**MMTAG2, Multiple myeloma tumor-associated protein 2 in Homo sapiens (entries 1 to 219 of 439)**

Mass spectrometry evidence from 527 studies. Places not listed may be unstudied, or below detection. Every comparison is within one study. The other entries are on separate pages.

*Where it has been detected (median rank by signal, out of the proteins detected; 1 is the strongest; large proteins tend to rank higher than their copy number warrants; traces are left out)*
- spleen: #450 of 3200 (1 study)
- Flp-In T-REx 293 cells: #930 of 8300 (1 study)
- SK-BR-3 cells: #1300 of 5700 (2 studies, 860 to 1700)
- Flp-In 293 cells: #1600 of 7700 (1 study)
- HEK293 Flp-In cells: #1800 of 8400 (1 study)
- intrahepatic cholangiocarcinoma cell lines: #1000 of 2700 (1 study)
- trophectoderm-like cells: #2000 of 8600 (1 study)
- T-ALL cells: #1900 of 7500 (1 study)
- prostate cancer cells: #2100 of 8400 (2 studies, 2000 to 2200)
- PC-3 and PC-3M cells: #1200 of 2600 (1 study)
- T-REx-293 cells: #2000 of 7100 (2 studies, 1300 to 2800)
- HCCLM3 cells: #1900 of 5800 (1 study)
- T47D cells: #1900 of 5900 (3 studies, 1700 to 3200)
- HT-29 cells: #2200 of 8300 (4 studies, 1500 to 4800)
- BeWo b30 cells: #1600 of 4000 (1 study)
- 22Rv1 cells: #1900 of 5600 (6 studies, 1000 to 2100)
- diffuse intrinsic pontine glioma cells: #1300 of 2600 (1 study)
- Huh7 xenograft tumor (Homo sapiens with Mus musculus): #1700 of 4400 (1 study)
- MDA-MB-231-LM2 cells: #1900 of 5600 (1 study)
- HEK293T cells: #2000 of 5600 (37 studies, middle half 1600 to 2600)
- OCI-AML2 cells: #1900 of 5200 (2 studies, 790 to 3000)
- IMR-90 cells: #2400 of 7500 (1 study)
- mobilized peripheral blood CD34+ cells: #2500 of 8300 (1 study)
- HEK293 cells: #2300 of 6600 (39 studies, middle half 1800 to 2600)
- neural progenitor cells: #2400 of 7300 (3 studies, 2000 to 3800)
- imBMEP-A cells: #1700 of 3500 (1 study)
- KM12 cells: #2100 of 5500 (2 studies, 1900 to 2300)
- BT-474 cells: #2300 of 6100 (3 studies, 2100 to 3100)
- T2 cells: #2000 of 4700 (1 study)
- 293T cells (Homo sapiens with Severe acute respiratory syndrome coronavirus 2): #2500 of 7600 (1 study)
- neurons: #2200 of 5800 (1 study)
- NCI-H2030 cells: #2300 of 6200 (1 study)
- HMy2.C1R cells: #2600 of 7700 (1 study)
- MOLT-4 cells: #2200 of 5600 (2 studies, 2100 to 2400)
- LS180 cells: #3200 of 11000 (1 study)
- lymphoma cell lines: #2900 of 9100 (1 study)
- cancer cell lines: #2600 of 7300 (1 study)
- MM.1S cells: #2500 of 6800 (5 studies, 1700 to 3600)
- MCF7 and T47D cells: #2600 of 7400 (1 study)
- double-positive cells: #2300 of 5800 (1 study)
- SK-N-BE(2) cells: #2500 of 6600 (2 studies, 2400 to 2600)
- OV231 cells: #2600 of 7200 (1 study)
- NBL-S cells: #2000 of 3900 (1 study)
- A431 cells: #2800 of 8000 (2 studies, 2100 to 3600)
- K562 cells: #2500 of 6200 (16 studies, middle half 2100 to 2800)
- DLD-1 cells: #2800 of 7800 (4 studies, 1700 to 4500)
- 293T cells: #2400 of 5400 (2 studies, 2200 to 2500)
- HL-60 cells: #2200 of 4800 (2 studies, 1800 to 2700)
- NCI-H660 cells: #3100 of 9500 (1 study)
- Jurkat cells: #2800 of 7500 (9 studies, middle half 2500 to 3100)
- SK-MEL-147 cells: #2900 of 8000 (1 study)
- hESC-derived organoids: #2800 of 7200 (1 study)
- OCI-Ly1 cells: #2900 of 7900 (1 study)
- embryoid bodies: #2800 of 7200 (1 study)
- colon organoids: #2900 of 7500 (1 study)
- ACH-3P cells: #1700 of 2600 (1 study)
- A2780 cells: #2600 of 6100 (4 studies, 1400 to 2800)
- iPSC-derived dopaminergic neurons: #3100 of 8800 (1 study)
- MOLM-13 cells: #2700 of 6600 (2 studies, 1800 to 3600)
- MFM223 and MDA-MB-231 cells: #2800 of 6900 (1 study)
- SK-N-BE(2) cells (Homo sapiens with Human alphaherpesvirus 3): #2500 of 5600 (1 study)
- breast tumor: #2400 of 4900 (3 studies, 2200 to 3900)
- leukemic stem/progenitor cells: #3000 of 7800 (1 study)
- MCF10A cells: #2900 of 7200 (5 studies, 1700 to 4200)
- HSC-6 cells: #1900 of 3200 (1 study)
- PSN1 cells: #3200 of 8900 (1 study)
- AsPC-1 cells: #2800 of 6700 (1 study)
- hematopoietic stem cells: #2000 of 3500 (1 study)
- DU145 cells: #2700 of 6200 (2 studies, 2000 to 3400)
- breast: #2700 of 5900 (1 study)
- A549-ACE2 cells: #2500 of 5100 (1 study)
- HK-2 cells (Homo sapiens with Severe acute respiratory syndrome coronavirus 2): #2300 of 4300 (1 study)
- NCI-H1568 cells: #3000 of 7200 (1 study)
- NB1 cells: #3200 of 8300 (2 studies, 2400 to 4100)
- A1847 cells: #2400 of 4400 (1 study)
- TT cells: #3200 of 8100 (1 study)
- SEM cells: #3300 of 8100 (1 study)
- SH-SY5Y cells: #3100 of 7500 (12 studies, middle half 2400 to 3500)
- Huh7 cells (Homo sapiens with Severe acute respiratory syndrome coronavirus 2): #2800 of 5900 (2 studies, 2500 to 3000)
- MV4-11 cells: #3100 of 7000 (4 studies, 1200 to 4300)
- A-498 cells: #3100 of 7400 (1 study)
- NCI-H1975 cells: #3200 of 7900 (1 study)
- Hep3B2.1-7 cells: #3000 of 6600 (1 study)
- stem cell-derived islets: #2500 of 4700 (1 study)
- HaCaT cells: #3400 of 8400 (3 studies, 2600 to 3500)
- SUM159PT cells: #2900 of 6000 (4 studies, 2200 to 3100)
- CD8+ CAR-T cells: #3000 of 6400 (1 study)
- pancreatic cancer cells: #2900 of 5900 (2 studies, 2000 to 3700)
- iPSC-derived neural cells: #3400 of 8300 (1 study)
- Huh7 cells: #3200 of 7500 (8 studies, middle half 2900 to 3500)
- LS174T cells: #2900 of 6000 (1 study)
- BLM cells: #3300 of 7700 (1 study)
- SU.86.86 cells: #3300 of 7900 (1 study)
- NLF cells: #2200 of 3600 (1 study)
- A549-ACE2 cells (Homo sapiens with Severe acute respiratory syndrome coronavirus 2): #2700 of 5200 (1 study)
- RPMI-8226 cells: #3000 of 6200 (2 studies, 2900 to 3000)
- THP-1 cells: #2900 of 5900 (10 studies, middle half 2100 to 3000)
- CD4+ T cells: #3300 of 7700 (2 studies, 2500 to 4100)
- MCF-7 cells: #3200 of 7000 (14 studies, middle half 2400 to 3900)
- HMC3 cells: #3400 of 8100 (2 studies, 3200 to 3700)
- KYSE-270 cells: #3500 of 8300 (1 study)
- Merkel cell carcinoma xenograft tumor (Homo sapiens with Mus musculus): #4000 of 11000 (1 study)
- DAOY cells: #3200 of 7000 (1 study)
- AML cells: #2900 of 5700 (2 studies, 2700 to 3100)
- A549 cells (Homo sapiens with Simian adenovirus Y25 with Severe acute respiratory syndrome coronavirus 2): #3100 of 6400 (1 study)
- MEL202 R625G-DEG cells: #3400 of 7900 (1 study)
- iPSC-derived cardiomyocytes: #4100 of 11000 (1 study)
- JeKo-1 cells: #2900 of 5500 (1 study)
- SCC13 cells: #2600 of 4400 (1 study)
- glioblastoma primary cells: #2200 of 3200 (1 study)
- OPM-2 cells: #3500 of 8100 (1 study)
- RC-K8 cells: #3500 of 7800 (1 study)
- colon cancer cells: #3100 of 6100 (1 study)
- A375R cells: #2900 of 5600 (1 study)
- JSQ-3 cells: #2200 of 3300 (1 study)
- RKO cells: #3300 of 7100 (4 studies, 2500 to 3900)
- SK-N-BE(2)-C cells: #2700 of 4700 (1 study)
- SK-N-SH cells: #2300 of 3300 (1 study)
- HepG2 cells: #3500 of 7700 (13 studies, middle half 3100 to 4000)
- H441 cells: #3500 of 7600 (3 studies, 1400 to 4200)
- neural stem cells: #3700 of 8400 (2 studies, 3600 to 3700)
- HAP1 cells: #3400 of 7100 (10 studies, middle half 2600 to 4200)
- A673 cells: #3200 of 6300 (1 study)
- A549 cells (Homo sapiens with Severe acute respiratory syndrome coronavirus 2): #3100 of 6000 (2 studies, 2500 to 3700)
- Calu-3 cells: #3500 of 7400 (2 studies, 3000 to 4000)
- 1321N1 cells: #4200 of 11000 (1 study)
- PC-3 cells: #3400 of 6900 (7 studies, 2400 to 4800)
- COR-L24 cells: #3700 of 8500 (1 study)
- telencephalic organoids: #3100 of 5900 (1 study)
- memory T cells: #3000 of 5500 (1 study)
- OCI-AML3 cells: #2900 of 5200 (2 studies, 1700 to 4200)
- hCMEC/D3 cells: #3000 of 5500 (2 studies, 1800 to 4200)
- cervical squamous cell carcinoma cells: #3300 of 6300 (1 study)
- U2OS cells: #3600 of 7600 (7 studies, 3100 to 5200)
- CHME3 cells: #2500 of 3800 (1 study)
- naive T cells: #3000 of 5400 (1 study)
- EGI-1 cells: #3100 of 5800 (1 study)
- T24 cells: #3600 of 7700 (2 studies, 3300 to 4000)
- SaOS-2 cells: #3000 of 5400 (2 studies, 1400 to 4700)
- umbilical vein endothelial cells: #3300 of 6200 (2 studies, 3200 to 3300)
- SW1990 cells: #3500 of 7000 (1 study)
- SW480 and SW620 cells: #2500 of 3700 (1 study)
- iPSC-derived midbrain progenitor cells: #3400 of 6700 (1 study)
- medulloblastoma tumor: #3800 of 8300 (1 study)
- OVCAR-8 cells: #3400 of 6600 (1 study)
- HCT116 cells: #3400 of 6700 (15 studies, middle half 3200 to 3700)
- LM2 cells: #3600 of 7400 (1 study)
- A549 cells (Homo sapiens with Influenza A virus): #4000 of 8800 (2 studies, 3100 to 4800)
- induced pluripotent stem cells: #3800 of 7800 (6 studies, 3000 to 4800)
- SK-MEL-2 cells: #3500 of 6600 (1 study)
- SNU-423 cells: #3500 of 6600 (1 study)
- IGROV1 cells: #3100 of 5200 (1 study)
- LM3 cells: #3100 of 5300 (1 study)
- MDA-MB-231 cells: #3200 of 5700 (17 studies, middle half 2200 to 3900)
- AGS cells: #3100 of 5300 (3 studies, 3100 to 3300)
- exocrine pancreas: #3500 of 6700 (1 study)
- KM12SM cells: #3500 of 6700 (1 study)
- peripheral blood mononuclear cells: #3400 of 6100 (4 studies, 2400 to 4100)
- BT-20 cells: #3900 of 8100 (1 study)
- SKM-1 cells: #3300 of 6000 (1 study)
- HUVEC: #4100 of 8900 (2 studies, 3800 to 4300)
- iPSC-derived neuronal cells: #3800 of 7600 (1 study)
- CD34+ hematopoietic stem/progenitor cells: #3600 of 7000 (1 study)
- KG-1 cells: #3400 of 6000 (1 study)
- Ishikawa cells: #3600 of 6800 (1 study)
- A549 cells: #3700 of 7400 (15 studies, middle half 3200 to 4100)
- AC16 cells (Homo sapiens with Severe acute respiratory syndrome coronavirus 2): #2900 of 4400 (1 study)
- LP-1 cells: #3900 of 8100 (1 study)
- embryonic stem cells: #3900 of 8100 (4 studies, 1600 to 4600)
- GP2d cells: #3500 of 6200 (1 study)
- Calu-3 cells (Homo sapiens with Severe acute respiratory syndrome coronavirus 2): #3800 of 7400 (3 studies, 3100 to 3800)
- OVCAR-3 cells: #4100 of 8700 (2 studies, 4000 to 4200)
- lung: #4100 of 8800 (3 studies, 3200 to 6400)
- medulloblastoma: #3900 of 7700 (2 studies, 3800 to 4000)
- keratinocytes: #2900 of 4300 (1 study)
- A375 cells: #3500 of 6200 (9 studies, middle half 2900 to 4100)
- HaCaT cells (Homo sapiens with Human alphaherpesvirus 1): #3400 of 5800 (1 study)
- THP-1 macrophages: #3300 of 5500 (3 studies, 2500 to 3600)
- TIG-3 cells: #3700 of 6700 (1 study)
- Caco-2 cells (Homo sapiens with Severe acute respiratory syndrome coronavirus 2): #3500 of 6100 (2 studies, 2600 to 4400)
- BE(2)-C cells: #3900 of 7400 (1 study)
- H460 cells: #3100 of 4800 (2 studies, 1900 to 4400)
- transplanted colon organoids: #3700 of 6700 (1 study)
- QBI-293 cells: #3800 of 7000 (1 study)
- BT-549 cells: #3900 of 7200 (2 studies, 3500 to 4200)
- SIG-M5 cells: #3500 of 5800 (1 study)
- MD55A3 cells: #4000 of 7700 (1 study)
- LNCaP cells: #3600 of 6300 (4 studies, 2200 to 3800)
- ARPE-19 cells: #4200 of 8300 (1 study)
- OV81.2 cells: #3900 of 7200 (1 study)
- SK-MEL-28 cells: #4800 of 11000 (1 study)
- MIA PaCa-2 cells: #3600 of 6100 (7 studies, 1900 to 4500)
- MDA-MB-468 cells: #3800 of 6700 (3 studies, 1700 to 4700)
- kidney endothelial cells: #4300 of 8500 (1 study)
- RS4;11 cells: #3600 of 5800 (1 study)
- PLB-985 cells: #3600 of 5900 (1 study)
- NT2-D1 cells: #3300 of 5000 (1 study)
- A549-hACE2 cells (Homo sapiens with Severe acute respiratory syndrome coronavirus 2): #3900 of 6700 (1 study)
- brain endothelial cells: #4400 of 8500 (1 study)
- T cells: #3400 of 5300 (2 studies, 3400 to 3500)
- JHOC-5 cells: #3900 of 6900 (2 studies, 3000 to 4800)
- lung endothelial cells: #4400 of 8500 (1 study)
- U1 cells (Homo sapiens with Human immunodeficiency virus 1): #3800 of 6400 (1 study)
- pluripotent stem cells: #3600 of 5600 (1 study)
- HUVEC-CS cells: #3700 of 5900 (1 study)
- cerebral organoids: #4100 of 7200 (2 studies, 3900 to 4300)
- CaOV3 cells: #3400 of 5000 (1 study)
- EA.hy926 cells: #4300 of 7900 (2 studies, 4200 to 4400)
- urothelial cells: #4200 of 7500 (1 study)
- urothelial cells (Homo sapiens with BK polyomavirus): #4200 of 7500 (1 study)
- Mast97 cells: #4500 of 8700 (1 study)
- cardiac endothelial cells: #4400 of 8400 (1 study)
- pancreatic neuroendocrine neoplasm: #4000 of 7000 (1 study)
- A549-hACE2 cells: #4000 of 6700 (1 study)
- fibroblasts: #4100 of 7200 (2 studies, 3600 to 4700)
- THP-1 cells (Homo sapiens with Semliki Forest virus): #3400 of 4900 (1 study)
- NB4 cells: #3800 of 6000 (1 study)
- Mono-Mac-6 cells: #3800 of 6000 (1 study)
- SW480 cells: #4100 of 6900 (7 studies, 2900 to 5200)